## Uncharacterized protein (RFTN2) in Gallus gallus

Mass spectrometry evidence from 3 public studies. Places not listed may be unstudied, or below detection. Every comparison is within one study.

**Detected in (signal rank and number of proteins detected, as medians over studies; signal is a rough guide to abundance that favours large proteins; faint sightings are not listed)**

- chondrogenic micromass culture  rank 2700 of 5900 (1 study)
- bursa of Fabricius (Gallus gallus with Reticuloendotheliosis virus)  rank 3700 of 5600 (1 study)

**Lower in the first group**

- day 15 vs day 1 of chondrogenic culture [chondrogenic micromass cultures from chicken embryonic limb bud chondroprogenitor cells]: 1.7-fold (n=3)

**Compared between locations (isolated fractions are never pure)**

- migrasomes (collagen) vs cell body [Gallus gallus embryo cells]: 2.6-fold higher (n=3)